## CAST, Calpastatin in Felis catus [A0A2I2UML4]

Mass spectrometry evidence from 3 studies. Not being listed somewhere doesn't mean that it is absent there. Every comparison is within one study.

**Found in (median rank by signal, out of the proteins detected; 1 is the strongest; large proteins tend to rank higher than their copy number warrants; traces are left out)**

  renal medulla: rank 450 of 2400 (1 study)
  renal cortex: rank 600 of 2600 (1 study)
  connective tissue: rank 550 of 1800 (1 study)
  skeletal muscle: rank 750 of 2100 (1 study)
  oocytes: rank 1500 of 3200 (1 study)